# Metabolites of live thymidine-auxotrophic Escherichia coli K12 cells, positive-ion LC-MS

Escherichia coli K12 lacking thymidylate synthase (thyA) depends on added thymidine to make DNA precursors. The bacteria were grown to log phase in LB with thymidine and trimethoprim, washed in PBS and pelleted. Metabolites were extracted in cold methanol, acetonitrile and water and measured by reversed-phase LC-MS in positive ion mode. These bacteria serve as phagocytic cargo in studies of how macrophages use nutrients from ingested microbes.

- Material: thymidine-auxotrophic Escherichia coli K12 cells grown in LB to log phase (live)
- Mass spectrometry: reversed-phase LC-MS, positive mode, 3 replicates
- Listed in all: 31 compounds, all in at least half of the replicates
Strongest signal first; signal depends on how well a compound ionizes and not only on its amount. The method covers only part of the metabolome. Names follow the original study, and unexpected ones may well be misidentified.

- Valine
- Adenosine
- Lysine
- NAD+
- Adenine
- Hypoxanthine
- Guanine
- Choline
- Tyrosine
- Spermidine
- Leucine or Isoleucine
- Arginine
- Phenylalanine
- Histidine
- Cysteinylglycine
- Xanthine
- 5-Oxoproline
- Nicotinamide
- Cytosine
- Cytidine
- Putrescine
- Guanosine
- Alanine
- Inosine
- Carnitine
- Tryptophan
- Ornithine
- Threonine
- Serine
- Cysteine
- Citrulline

Amino acids such as valine and lysine, purine bases and nucleosides, NAD+ and the polyamine spermidine dominate the positive-mode signal, consistent with actively growing bacteria. Peak areas reflect ionization efficiency as well as amount, so ranks are not direct concentrations.